Os06g0274200 (H/ACA ribonucleoprotein complex subunit 2) in Oryza sativa [B9FSQ2]

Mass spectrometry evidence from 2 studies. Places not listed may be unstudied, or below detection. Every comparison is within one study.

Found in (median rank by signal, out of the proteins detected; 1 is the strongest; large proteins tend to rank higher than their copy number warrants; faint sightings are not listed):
- cultured cells  rank 940 of 1900 (1 study)
- seed  rank 2900 of 6000 (1 study)

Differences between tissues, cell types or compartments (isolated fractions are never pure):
- Oryza sativa | seed vs leaf | 7.6-fold higher (n=3)